# SAUSA300_2112 YbbR-like domain-containing protein in Staphylococcus aureus [A0A0H2XE09]

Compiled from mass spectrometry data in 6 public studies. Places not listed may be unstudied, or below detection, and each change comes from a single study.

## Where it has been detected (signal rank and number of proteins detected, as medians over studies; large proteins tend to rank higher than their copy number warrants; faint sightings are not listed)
cultured cells — #590 of 1400 (6 studies, 360 to 800)

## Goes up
Stk1 (pknB) disruption vs control sdrE disruption, in Staphylococcus aureus USA300 JE2 transposon mutants grown overnight in Todd Hewitt broth: 2.1× (n=4)
6 h vs 3 h of growth, in secreted proteins from Staphylococcus aureus USA300 LAC cultures grown in TSB: 1.9× (n=4)
16 h vs 3 h of growth, in secreted proteins from Staphylococcus aureus USA300 LAC cultures grown in TSB: 3.8× (n=4)
growth in milk vs growth on bovine serum, in Staphylococcus aureus JE2 (MRSA) cultures grown on agar: 1.8× (n=5)